## DmelL2 FI01825p in Drosophila melanogaster

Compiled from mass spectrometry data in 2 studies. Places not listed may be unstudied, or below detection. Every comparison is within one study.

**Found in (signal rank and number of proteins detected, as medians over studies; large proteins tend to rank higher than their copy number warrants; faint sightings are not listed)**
* midgut  rank 1100 of 2400 (1 study)

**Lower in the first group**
* whole third instar Drosophila melanogaster larvae | POLγ exonuclease-deficient mtDNA mutator vs tamas wild-type control | quantified only in tamas control (n=4)
* midguts of w1118 Drosophila melanogaster animals | 0 h RPF vs -4 h RPF | 3.1× (n=4)